Title: sdhb (Succinate dehydrogenase [ubiquinone] iron-sulfur subunit, mitochondrial), Danio rerio

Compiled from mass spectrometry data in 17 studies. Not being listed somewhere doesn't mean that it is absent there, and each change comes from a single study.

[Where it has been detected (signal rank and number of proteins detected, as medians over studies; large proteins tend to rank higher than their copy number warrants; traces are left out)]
  brain; no. 49 of 800 (1 study)
  retina; no. 81 of 1300 (1 study)
  ventricle; no. 200 of 5000 (1 study)
  atrium; no. 290 of 5300 (1 study)
  heart ventricle; no. 180 of 440 (1 study)
  liver; no. 630 of 5200 (1 study)
  embryo; no. 670 of 5700 (2 studies, 600 to 740)
  heart atrium; no. 270 of 830 (1 study)
  eye; no. 510 of 2700 (1 study)
  larval trunk; no. 920 of 5700 (1 study)
  heart; no. 420 of 1200 (1 study)
  larva; no. 750 of 3700 (2 studies, 700 to 800)
  sperm; no. 1100 of 4700 (1 study)
  PAC2 cells; no. 1900 of 6400 (1 study)
  endothelial cells; no. 1300 of 2000 (1 study)

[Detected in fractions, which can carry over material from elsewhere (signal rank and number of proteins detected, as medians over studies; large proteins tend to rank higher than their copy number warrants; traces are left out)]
  retina photoreceptors, outer segments; no. 210 of 1000 (1 study)
  skeletal muscle, mitochondria; no. 220 of 1100 (1 study)

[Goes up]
  zebrafish PAC2 embryonic cell line cultured cells | day 14 (stationary phase) vs day 8 (exponential phase) | 2.6x (n=4)
  zebrafish PAC2 embryonic cell line cultured cells | day 28 (late stationary phase) vs day 4 (early exponential phase) | 2.5x (n=3)
  zebrafish PAC2 embryonic cell line cultured cells | day 18 (early stationary phase) vs day 7 (mid-exponential phase) | 2.3x (n=3)

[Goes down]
  whole eyes of adult zebrafish | bbs1 knockout vs wild type | 1.8x (n=4)